# NCU02493 (Proteasome subunit alpha type) in Neurospora crassa

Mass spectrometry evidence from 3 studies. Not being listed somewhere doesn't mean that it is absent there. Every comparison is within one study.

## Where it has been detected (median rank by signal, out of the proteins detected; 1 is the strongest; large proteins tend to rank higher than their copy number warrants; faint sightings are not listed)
- mycelium	#560 of 3600 (1 study)
- conidia	#650 of 3600 (1 study)
- cultured cells	#720 of 3200 (2 studies, 590 to 860)